== OsJ_10175 – phosphoenolpyruvate carboxykinase (ATP) in Oryza sativa ==

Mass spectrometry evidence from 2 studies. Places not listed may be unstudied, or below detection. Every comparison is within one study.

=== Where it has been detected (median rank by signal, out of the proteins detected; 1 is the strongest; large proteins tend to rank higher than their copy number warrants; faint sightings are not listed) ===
leaf: #2100 of 7700 (2 studies, 1200 to 3000)
seed: #1900 of 6000 (1 study)

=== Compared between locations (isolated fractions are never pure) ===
seed vs leaf [Oryza sativa]: 1.7-fold lower (n=3)